Escherichia coli ybhR, Probable multidrug ABC transporter permease YbhR

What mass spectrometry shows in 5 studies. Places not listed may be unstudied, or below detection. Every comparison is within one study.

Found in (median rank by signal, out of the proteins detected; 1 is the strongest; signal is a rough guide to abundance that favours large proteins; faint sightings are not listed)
• cultured cells | rank 1800 of 2600 (1 study)

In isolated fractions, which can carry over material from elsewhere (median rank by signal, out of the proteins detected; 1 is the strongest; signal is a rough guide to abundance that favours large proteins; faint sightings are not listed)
• cultured cells, protein aggregates | rank 630 of 2400 (1 study)

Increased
• Escherichia coli BW25113 cells grown in Mueller Hinton broth, exponential phase | tolC ybjP double deletion vs wild type, exponential phase | quantified only in ΔtolC ΔybjP exponential (n=3)

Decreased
• Escherichia coli ATCC 25922 grown to early stationary phase in Mueller-Hinton broth | nitroxoline-resistant mutant M7 vs wild type | 1.7× (n=4)

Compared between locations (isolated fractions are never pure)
• Escherichia coli K-12 MG1655 cells grown in LB to early stationary phase | Tris/Triton X-100-soluble fraction vs Tris-soluble fraction | quantified only in Triton-soluble (n=3)